== lpxT – Lipid A 1-diphosphate synthase in Escherichia coli ==

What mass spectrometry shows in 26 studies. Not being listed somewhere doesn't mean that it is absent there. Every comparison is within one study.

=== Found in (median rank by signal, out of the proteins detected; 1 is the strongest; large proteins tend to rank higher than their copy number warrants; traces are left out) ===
• cultured cells — rank 1000 of 1900 (19 studies, middle half 800 to 1200)
• cultured cells (Escherichia coli with Escherichia phage hildybeyeler) — rank 1500 of 2400 (1 study)
• biofilm — rank 1600 of 2400 (1 study)

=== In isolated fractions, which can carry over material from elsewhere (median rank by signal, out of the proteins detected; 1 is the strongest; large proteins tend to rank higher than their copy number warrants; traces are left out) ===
• cultured cells, membrane vesicles, gradient fraction 4 — rank 540 of 2000 (1 study)
• cultured cells, protein aggregates — rank 630 of 2400 (1 study)
• cultured cells, membrane vesicles, gradient fraction 5 — rank 590 of 2000 (1 study)

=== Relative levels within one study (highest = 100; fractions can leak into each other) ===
• fractions of cultured cells: membrane vesicles, gradient fraction 4 100, membrane vesicles, gradient fraction 3 95, membrane vesicles, gradient fraction 5 84, membrane vesicles, gradient fraction 6 67, down to membrane vesicles 34
• fractions of cultured cells: Tris/Triton X-100-soluble fraction 100, Tris/SDS-soluble fraction 55

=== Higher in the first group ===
• Escherichia coli K-12 cells growing in LB | 90 min outgrowth vs stationary phase (0 min) | 5.3-fold (n=2)
• extraintestinal pathogenic Escherichia coli strain UTI89 grown in LB to mid-log phase | miaA deletion vs wild type | 1.7-fold (n=3)
• Escherichia coli ATCC 25922 grown to early stationary phase in Mueller-Hinton broth | nitroxoline-resistant mutant M1 vs wild type | 2.5-fold (n=4)
• Escherichia coli ATCC 25922 grown to early stationary phase in Mueller-Hinton broth | nitroxoline-resistant mutant M7 vs wild type | 2.5-fold (n=4)
• Escherichia coli BW25113 cells grown in Mueller Hinton broth, exponential phase | tolC ybjP double deletion vs wild type, exponential phase | 1.9-fold (n=3)

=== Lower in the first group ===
• Escherichia coli K-12 MG1655 cultures | 5x rnpA49 amplification vs rnpA49 parent, both at 30 C | 1.3-fold (n=2)

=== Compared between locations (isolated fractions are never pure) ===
• Escherichia coli K-12 MG1655 cells grown in LB to early stationary phase | Tris/Triton X-100-soluble fraction vs Tris-soluble fraction | quantified only in Triton-soluble (n=3)